SET and MYND domain containing, class 4, member 1, isoform B (Smyd4-1) in Drosophila melanogaster

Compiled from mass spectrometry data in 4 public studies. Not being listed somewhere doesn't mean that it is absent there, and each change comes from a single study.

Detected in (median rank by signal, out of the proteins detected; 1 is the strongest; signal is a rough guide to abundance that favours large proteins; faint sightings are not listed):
testis; rank 2600 of 5700 (1 study)
larva; rank 3300 of 5000 (1 study)

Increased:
Drosophila S2R+ cells; Virilizer knockdown vs lacZ control knockdown: 1.6x (n=4)
wing imaginal discs of third-instar larvae of Drosophila melanogaster; RpS3 heterozygous mutant vs wild type: 1.7x (n=3)